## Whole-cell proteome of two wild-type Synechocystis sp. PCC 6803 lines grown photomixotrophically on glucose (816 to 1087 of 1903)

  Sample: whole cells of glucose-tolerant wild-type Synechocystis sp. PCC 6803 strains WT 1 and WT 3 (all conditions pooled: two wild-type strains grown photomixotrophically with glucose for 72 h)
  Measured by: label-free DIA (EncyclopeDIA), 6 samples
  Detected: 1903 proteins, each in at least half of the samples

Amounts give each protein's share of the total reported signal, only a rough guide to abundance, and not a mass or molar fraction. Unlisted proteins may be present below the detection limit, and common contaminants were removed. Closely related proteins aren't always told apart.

816. ribBA (Riboflavin biosynthesis protein RibBA) [P74104]  81 ppm
817. sll0513 (Sll0513 protein) [Q55474]  81 ppm
818. trpG (Anthranilate synthase component II) [Q55144]  81 ppm
819. accA (Acetyl-coenzyme A carboxylase carboxyl transferase subunit alpha) [P74638]  81 ppm
820. purN (Phosphoribosylglycinamide formyltransferase) [Q55172]  81 ppm
821. mom72 (Mitochondrial outer membrane 72K protein) [P72802]  81 ppm
822. slr1043 (Slr1043 protein) [P73007]  80 ppm
823. sll1835 (Sll1835 protein) [P73111]  80 ppm
824. nhaS1 (Low-affinity Na(+)/H(+) antiporter NhaS1) [P73863]  80 ppm
825. cysS (Cysteine--tRNA ligase) [P74330]  80 ppm
826. slr0315 (Slr0315 protein) [Q55922]  80 ppm
827. slr1537 (Slr1537 protein) [P73422]  79 ppm
828. murQ (N-acetylmuramic acid 6-phosphate etherase) [P73585]  79 ppm
829. sll1053 (Sll1053 protein) [P72647]  78 ppm
830. sll1233 (Sll1233 protein) [P74011]  78 ppm
831. sll0086 (Putative arsenical pump-driving ATPase) [Q55794]  78 ppm
832. slr0013 (Slr0013 protein) [Q55671]  78 ppm
833. slr0338 (Slr0338 protein) [Q55548]  78 ppm
834. slr1194 (Slr1194 protein) [P73342]  78 ppm
835. sll0781 (Sll0781 protein) [Q55953]  78 ppm
836. malK (Cytoplasmic membrane protein for maltose uptake) [P73468]  77 ppm
837. panC/cmk (Bifunctional pantoate ligase/cytidylate kinase) [Q55074]  76 ppm
838. ispF (2-C-methyl-D-erythritol 2,4-cyclodiphosphate synthase) [P73426]  76 ppm
839. trpE2 (Anthranilate synthase component I-like protein) [P74130]  76 ppm
840. slr0076 (Iron-sulfur cluster assembly SufBD family protein slr0076) [Q55792]  76 ppm
841. leuD (3-isopropylmalate dehydratase small subunit) [P74207]  76 ppm
842. sll0639 (Sll0639 protein) [P72962]  76 ppm
843. thiO/thiG (Bifunctional protein ThiO/ThiG) [Q55710]  75 ppm
844. ssl3044 (Hydrogenase component) [P74283]  75 ppm
845. cpcF (Phycocyanin alpha phycocyanobilin lyase CpcF) [P72652]  75 ppm
846. ssr2857 (Ssr2857 protein) [P73213]  75 ppm
847. sll1696 (Sll1696 protein) [P73702]  75 ppm
848. btpA (Photosystem I biogenesis protein BtpA) [P72966]  75 ppm
849. sucC (Succinate--CoA ligase) [P72927]  74 ppm
850. chlM (Magnesium-protoporphyrin O-methyltransferase) [Q55467]  74 ppm
851. sll0069 (Sll0069 protein) [Q55137]  74 ppm
852. slr2025 (Slr2025 protein) [P73244]  74 ppm
853. sll1967 (Uncharacterized RNA methyltransferase sll1967) [P73374]  74 ppm
854. slr0484 (histidine kinase) [Q55177]  74 ppm
855. ssl2667 (NifU protein) [P74558]  74 ppm
856. nadE (Glutamine-dependent NAD(+) synthetase) [P74292]  74 ppm
857. sll0470 (Sll0470 protein) [Q55847]  73 ppm
858. sll0497 (Sll0497 protein) [Q55492]  73 ppm
859. slr1588 (Regulatory components of sensory transduction system) [Q79EE5]  73 ppm
860. slr1534 (Putative carboxypeptidase slr1534) [P74220]  72 ppm
861. sll0445 (Sll0445 protein) [P74683]  72 ppm
862. slr0948 (Slr0948 protein) [P74315]  71 ppm
863. sll0816 (Uncharacterized oxidoreductase sll0816) [P74041]  71 ppm
864. hisI (Histidine biosynthesis bifunctional protein HisIE) [P74755]  71 ppm
865. slr1178 (Slr1178 protein) [P74705]  71 ppm
866. sll0877 (Sll0877 protein) [P73552]  71 ppm
867. pheS (Phenylalanine--tRNA ligase alpha subunit) [Q55187]  71 ppm
868. fmt (Methionyl-tRNA formyltransferase) [Q55163]  70 ppm
869. sll0936 (Uncharacterized protein sll0936) [P72861]  70 ppm
870. pyrC' (Probable dihydroorotase-like protein) [P72934]  70 ppm
871. accC (Biotin carboxylase) [Q55160]  70 ppm
872. ftsY (Signal recognition particle receptor FtsY) [P73930]  70 ppm
873. morR (MorR protein) [P72730]  70 ppm
874. thf1 (Protein Thf1) [P73956]  70 ppm
875. slr1102 (Slr1102 protein) [P72746]  69 ppm
876. slr2018 (Slr2018 protein) [P73238]  69 ppm
877. slr8030 (Slr8030 protein) [Q6ZE62]  69 ppm
878. ggpS (Glucosylglycerol-phosphate synthase) [P74258]  69 ppm
879. moxR (MoxR protein) [Q55419]  69 ppm
880. slr1302 (Slr1302 protein) [P72840]  68 ppm
881. trpC (Indole-3-glycerol phosphate synthase) [Q55508]  68 ppm
882. sll1885 (Sll1885 protein) [P74119]  68 ppm
883. sll1315 (Sll1315 protein) [P73588]  68 ppm
884. chlD (Magnesium-chelatase subunit ChlD) [P72772]  67 ppm
885. slr1732 (Slr1732 protein) [P73716]  67 ppm
886. hisS (Histidine--tRNA ligase) [Q55653]  67 ppm
887. slr1261 (Uncharacterized protein slr1261) [P73801]  66 ppm
888. ppsA (Phosphoenolpyruvate synthase) [Q55905]  66 ppm
889. slr0624 (UDP-N-acetylglucosamine 2-epimerase (non-hydrolyzing)) [Q55867]  66 ppm
890. sll1242 (Uncharacterized methyltransferase sll1242) [P42349]  65 ppm
891. sll1757 (Sll1757 protein) [P73652]  65 ppm
892. accD (Acetyl-coenzyme A carboxylase carboxyl transferase subunit beta) [Q57417]  64 ppm
893. ssl2717 (Ssl2717 protein) [P74146]  64 ppm
894. ctaC (Cytochrome c oxidase subunit 2) [P74044]  64 ppm
895. polA (DNA polymerase I) [Q55971]  64 ppm
896. ank (Erythroid ankyrin) [P72763]  63 ppm
897. slr1658 (Slr1658 protein) [P74659]  63 ppm
898. slr0863 (Metalloprotease slr0863) [P73754]  63 ppm
899. sll1039 (Sll1039 protein) [P72738]  63 ppm
900. gpx1 (Hydroperoxy fatty acid reductase gpx1) [P74250]  63 ppm
901. slr0941 (Slr0941 protein) [P74307]  62 ppm
902. sll1284 (Serine esterase) [P73192]  62 ppm
903. sll1568 (Fibrillin) [P73219]  62 ppm
904. ssl3451 (Ssl3451 protein) [P73286]  62 ppm
905. kaiA (Circadian clock oscillator protein KaiA) [P74644]  62 ppm
906. slr7061 (CRISPR-associated protein TM1812) [Q6ZED7]  62 ppm
907. slr1788 (Slr1788 protein) [P72788]  62 ppm
908. secY (Protein translocase subunit SecY) [P77964]  62 ppm
909. sll0381 (Sll0381 protein) [Q55744]  61 ppm
910. slr0309 (Uncharacterized methyltransferase slr0309) [Q55914]  61 ppm
911. prmA (Ribosomal protein L11 methyltransferase) [P73820]  61 ppm
912. slr1263 (Slr1263 protein) [P73803]  61 ppm
913. sll1291 (PatA subfamily) [P73176]  61 ppm
914. mutS (DNA mismatch repair protein MutS) [P73769]  60 ppm
915. sll1541 (Apocarotenoid-15,15'-oxygenase) [P74334]  60 ppm
916. sll0558 (Ycf53-like protein) [P72583]  60 ppm
917. sll1388 (Universal stress protein Sll1388) [P74148]  60 ppm
918. hoxU (Hydrogenase subunit) [P74022]  60 ppm
919. slr1042 (CheY subfamily) [P73006]  60 ppm
920. slr1597 (Slr1597 protein) [P72976]  60 ppm
921. gcvP (Glycine dehydrogenase (decarboxylating)) [P74416]  59 ppm
922. slr0398 (Slr0398 protein) [P74428]  59 ppm
923. ymxG (Processing protease) [P74016]  59 ppm
924. slr0955 (Uncharacterized tRNA/rRNA methyltransferase slr0955) [P74328]  59 ppm
925. msrA1 (Peptide methionine sulfoxide reductase MsrA 1) [P72622]  59 ppm
926. fumC (Fumarate hydratase class II) [Q55674]  59 ppm
927. slr0626 (Slr0626 protein) [Q55870]  59 ppm
928. bvdR (Biliverdin reductase) [P72782]  58 ppm
929. rpsN (Small ribosomal subunit protein uS14) [P48944]  58 ppm
930. minE (Putative cell division topological specificity factor) [Q55899]  58 ppm
931. slr0086 (Slr0086 protein) [Q55807]  58 ppm
932. slr1166 (Slr1166 protein) [P74242]  58 ppm
933. mutM (Formamidopyrimidine-DNA glycosylase) [P74290]  58 ppm
934. slr1339 (Slr1339 protein) [P74075]  57 ppm
935. sll0499 (Sll0499 protein) [Q55489]  57 ppm
936. sll1109 (Sll1109 protein) [P74708]  57 ppm
937. slr1275 (Slr1275 protein) [P74187]  56 ppm
938. sfsA (Sugar fermentation stimulation protein homolog) [P73664]  56 ppm
939. cugP (UTP--glucose-1-phosphate uridylyltransferase) [P74285]  56 ppm
940. murC (UDP-N-acetylmuramate--L-alanine ligase) [P74528]  56 ppm
941. sll0149 (Sll0149 protein) [P74452]  55 ppm
942. sll1895 (Uncharacterized protein sll1895) [P74101]  55 ppm
943. rpoD (RNA polymerase sigma factor) [Q55525]  55 ppm
944. ispE (4-diphosphocytidyl-2-C-methyl-D-erythritol kinase) [P72663]  54 ppm
945. sll0577 (Sll0577 protein) [P74725]  54 ppm
946. mutS2 (Endonuclease MutS2) [P73625]  54 ppm
947. slr0074 (Iron-sulfur cluster assembly SufBD family protein slr0074) [Q55790]  54 ppm
948. phaC (Poly(3-hydroxyalkanoate) polymerase subunit PhaC) [P73390]  54 ppm
949. sll1135 (Sll1135 protein) [P73476]  54 ppm
950. ycf37 (Ycf37 gene product) [Q55551]  54 ppm
951. thiE (Thiamine-phosphate synthase) [P72965]  54 ppm
952. sll0230 (UPF0045 protein sll0230) [P72699]  54 ppm
953. slr6015 (Slr6015 protein) [Q6YRT0]  54 ppm
954. sll1307 (Sll1307 protein) [P73596]  54 ppm
955. rpoZ (DNA-directed RNA polymerase subunit omega) [P74352]  53 ppm
956. ligA (DNA ligase) [P72588]  53 ppm
957. sll1866 (L-threonylcarbamoyladenylate synthase) [P74144]  53 ppm
958. sll1672 (Circadian input-output histidine kinase CikA) [P72791]  53 ppm
959. slr1143 (Slr1143 protein) [P73272]  53 ppm
960. purU (Formyltetrahydrofolate deformylase) [Q55135]  53 ppm
961. pdxJ (Pyridoxine 5'-phosphate synthase) [P72776]  53 ppm
962. sll0756 (Sll0756 protein) [Q55623]  53 ppm
963. sll0394 (Sll0394 protein) [Q55735]  53 ppm
964. sll1927 (ABC transporter) [P73220]  53 ppm
965. rbfA (Ribosome-binding factor A) [Q55625]  53 ppm
966. slr1398 (Slr1398 protein) [P73190]  52 ppm
967. lytB (Amidase enhancer) [Q55763]  52 ppm
968. sll1273 (Sll1273 protein) [P73541]  52 ppm
969. slr1077 (Slr1077 protein) [P72912]  52 ppm
970. der (GTPase Der) [P74120]  52 ppm
971. sll1542 (Sll1542 protein) [P74675]  52 ppm
972. slr0376 (Slr0376 protein) [Q55590]  52 ppm
973. slr1507 (Slr1507 protein) [P73947]  52 ppm
974. slr1098 (Slr1098 protein) [P72742]  51 ppm
975. sll1272 (Sll1272 protein) [P73542]  51 ppm
976. pntB (NAD(P) transhydrogenase subunit beta) [P73500]  51 ppm
977. slr1035 (Slr1035 protein) [P73146]  51 ppm
978. slr0065 (Slr0065 protein) [Q55157]  51 ppm
979. obg (GTPase Obg) [P72931]  51 ppm
980. cysQ (inositol-phosphate phosphatase) [Q55507]  50 ppm
981. sll0471 (Sll0471 protein) [Q55846]  50 ppm
982. erg6 (Delta(24)-sterol C-methyltransferase) [Q55809]  50 ppm
983. sll1673 (histidine kinase) [P72790]  50 ppm
984. slr0222 (histidine kinase) [Q55693]  49 ppm
985. sll1555 (histidine kinase) [P74288]  49 ppm
986. sll1532 (Sll1532 protein) [P74351]  49 ppm
987. sll1770 (Uncharacterized protein sll1770) [P73627]  49 ppm
988. sll0321 (Sll0321 protein) [Q55639]  49 ppm
989. sll5033 (Sll5033 protein) [Q6ZEU7]  49 ppm
990. pheA (Prephenate dehydratase) [P72808]  49 ppm
991. gdh (Glucose dehydrogenase) [P73684]  49 ppm
992. sll6093 (ParA family chromosome partitioning protein) [Q6YRR1]  48 ppm
993. ycf23 (Ycf23 protein) [P73066]  48 ppm
994. adk2 (Adenylate kinase 2) [P72641]  48 ppm
995. sll0672 (Cation-transporting ATPase E1-E2 ATPase) [Q59999]  48 ppm
996. slr1982 (CheY subfamily) [P74138]  48 ppm
997. cbiH (Precorrin methylase) [P72862]  48 ppm
998. cysH (Phosphoadenosine 5'-phosphosulfate reductase) [P72794]  48 ppm
999. sll1481 (Sll1481 protein) [P74617]  48 ppm
1000. sll1940 (Sll1940 protein) [P73080]  48 ppm
1001. rqcH (Rqc2 homolog RqcH) [P73561]  48 ppm
1002. dspA (Drug sensory protein A) [P20169]  47 ppm
1003. slr1983 (histidine kinase) [P74139]  47 ppm
1004. gpsA (Glycerol-3-phosphate dehydrogenase [NAD(P)+]) [P73033]  47 ppm
1005. sll1570 (Sll1570 protein) [P73217]  47 ppm
1006. ureF (Urease accessory protein UreF) [P73327]  47 ppm
1007. sll1222 (Sll1222 protein) [P74023]  46 ppm
1008. ssl0461 (Uncharacterized protein ssl0461) [P73882]  46 ppm
1009. slr1576 (Slr1576 protein) [P74609]  46 ppm
1010. nadA (Quinolinate synthase) [P74578]  46 ppm
1011. slr1740 (Extracellular solute-binding protein) [P73732]  46 ppm
1012. sphX (Protein SphX) [Q55200]  46 ppm
1013. slr0689 (Slr0689 protein) [P72961]  46 ppm
1014. sll0023 (Sll0023 protein) [Q55658]  46 ppm
1015. sll0036 (Uncharacterized protein sll0036) [Q55452]  46 ppm
1016. sll1252 (Sll1252 protein) [P74082]  46 ppm
1017. slr1768 (Slr1768 protein) [P73049]  45 ppm
1018. slr6016 (Slr6016 protein) [Q6YRS9]  45 ppm
1019. slr1618 (Slr1618 protein) [P72896]  45 ppm
1020. slr0654 (Slr0654 protein) [P74566]  45 ppm
1021. cph1 (Phytochrome-like protein Cph1) [Q55168]  45 ppm
1022. sll5059 (histidine kinase) [Q6ZES1]  44 ppm
1023. slr0904 (Slr0904 protein) [Q55372]  44 ppm
1024. sll1371 (Catabolite gene activator protein) [P74171]  44 ppm
1025. sll0022 (Sll0022 protein) [Q55659]  44 ppm
1026. sll0788 (Sll0788 protein) [Q55943]  44 ppm
1027. tar (Methyl-accepting chemotaxis protein II) [Q55444]  43 ppm
1028. sll0436 (Sll0436 protein) [P74692]  43 ppm
1029. slr1541 (Slr1541 protein) [P73425]  43 ppm
1030. slr0431 (Slr0431 protein) [Q55113]  43 ppm
1031. mgtE (Magnesium transporter MgtE) [P73368]  43 ppm
1032. trpD (Anthranilate phosphoribosyltransferase) [P73617]  43 ppm
1033. sll8007 (DUF5615 domain-containing protein) [Q6ZE85]  43 ppm
1034. slr0723 (Slr0723 protein) [P72668]  43 ppm
1035. pdxA (4-hydroxythreonine-4-phosphate dehydrogenase) [Q55982]  42 ppm
1036. ssr1528 (Ssr1528 protein) [P74769]  42 ppm
1037. slr1287 (Slr1287 protein) [P74202]  42 ppm
1038. cbiL (S-adenosyl-methionine: precorrin-2 methyltransferase) [P73644]  42 ppm
1039. sll1739 (Sll1739 protein) [P73385]  42 ppm
1040. slr2048 (Slr2048 protein) [P73091]  42 ppm
1041. hisB (Imidazoleglycerol-phosphate dehydratase) [P48054]  42 ppm
1042. sll0606 (Sll0606 protein) [Q55723]  42 ppm
1043. bgl (beta-N-acetylhexosaminidase) [P74340]  42 ppm
1044. gatD (Lipid II isoglutaminyl synthase (glutamine-hydrolyzing) subunit GatD) [P73734]  42 ppm
1045. sll1054 (Sll1054 protein) [P72646]  42 ppm
1046. slr0740 (Slr0740 protein) [P72684]  42 ppm
1047. sll0318 (Sll0318 protein) [Q57473]  42 ppm
1048. rpaA (DNA-binding dual master transcriptional regulator RpaA) [Q55890]  42 ppm
1049. slr1236 (Slr1236 protein) [P73483]  42 ppm
1050. ponA (Penicillin-binding protein 1A) [Q55683]  41 ppm
1051. nrtA (Nitrate/nitrite binding protein NrtA) [P73452]  41 ppm
1052. pmbA (PmbA protein) [P73501]  41 ppm
1053. cbiX (Sirohydrochlorin cobaltochelatase) [Q55451]  41 ppm
1054. nifS (cysteine desulfurase) [Q55602]  41 ppm
1055. murG (UDP-N-acetylglucosamine--N-acetylmuramyl-(pentapeptide) pyrophosphoryl-undecaprenol N-acetylglucosamine transferase) [P74657]  41 ppm
1056. nucH (Extracellular nuclease) [P72938]  41 ppm
1057. slr1503 (Slr1503 protein) [P73939]  41 ppm
1058. slr1972 (Uncharacterized PIN and TRAM-domain containing protein slr1972) [P74117]  41 ppm
1059. cobA (Cob(I)alamin adenosyltransferase) [P73874]  41 ppm
1060. bioU ((S)-8-amino-7-oxononanoate synthase BioU) [Q55650]  41 ppm
1061. sll1186 (Sll1186 protein) [P72847]  41 ppm
1062. slr0326 (Slr0326 protein) [Q55533]  40 ppm
1063. sll0044 (Sll0044 protein) [Q55442]  40 ppm
1064. sll1367 (Sll1367 protein) [P74544]  40 ppm
1065. slr2015 (Slr2015 protein) [P73235]  40 ppm
1066. sll1265 (Sll1265 protein) [P73551]  40 ppm
1067. sll0182 (Uncharacterized ABC transporter ATP-binding protein sll0182) [Q55774]  40 ppm
1068. slr0698 (Slr0698 protein) [Q55960]  40 ppm
1069. slr0106 (Slr0106 protein) [Q55877]  40 ppm
1070. infA (Translation initiation factor IF-1) [P73301]  40 ppm
1071. slr1444 (Slr1444 protein) [P73516]  39 ppm
1072. slr6050 (site-specific DNA-methyltransferase (adenine-specific)) [Q6YRV4]  39 ppm
1073. slr0680 (Slr0680 protein) [P72944]  39 ppm
1074. nadB (L-aspartate oxidase) [P74562]  39 ppm
1075. sll0188 (Sll0188 protein) [Q55762]  39 ppm
1076. nadK1 (NAD kinase 1) [P73955]  39 ppm
1077. ssl0832 (Ssl0832 protein) [P74691]  39 ppm
1078. slr1923 (Slr1923 protein) [P74473]  39 ppm
1079. sll1496 (Mannose-1-phosphate guanyltransferase) [P74589]  39 ppm
1080. rsmG (Ribosomal RNA small subunit methyltransferase G) [Q55787]  39 ppm
1081. ndk (Nucleoside diphosphate kinase) [P74494]  39 ppm
1082. slr6110 (Slr6110 protein) [Q6YRP4]  38 ppm
1083. sll6060 (Sll6060 protein) [Q6YRU4]  38 ppm
1084. slr1573 (Purine nucleoside phosphorylase slr1573) [P74606]  38 ppm
1085. slr0773 (Slr0773 protein) [Q55608]  38 ppm
1086. slr0208 (peptidylprolyl isomerase) [Q55780]  38 ppm
1087. slr1512 (Slr1512 protein) [P73953]  38 ppm